## AP1B1 AP complex subunit beta, Canis lupus

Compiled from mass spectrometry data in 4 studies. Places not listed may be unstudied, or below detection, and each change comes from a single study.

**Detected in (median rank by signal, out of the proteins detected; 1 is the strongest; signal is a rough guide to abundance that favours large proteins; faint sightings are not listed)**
- endothelial colony-forming cells  rank 920 of 7200 (1 study)
- SI-6 cells (Canis lupus familiaris with Influenza A virus)  rank 400 of 1300 (1 study)
- MDCK cells (Canis lupus familiaris with Influenza A virus)  rank 400 of 1300 (1 study)

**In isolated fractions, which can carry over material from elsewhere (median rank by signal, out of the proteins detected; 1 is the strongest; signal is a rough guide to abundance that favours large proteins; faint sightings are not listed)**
- distal colon, mucus  rank 500 of 3600 (1 study)
- duodenum, mucus  rank 500 of 3300 (1 study)
- dog uterine stromal cells, extracellular vesicles  rank 410 of 2200 (1 study)
- ileum, mucus  rank 500 of 3100 (1 study)
- cecum, mucus  rank 470 of 2700 (1 study)
- jejunum, mucus  rank 560 of 3500 (1 study)
- proximal colon, mucus  rank 640 of 3200 (1 study)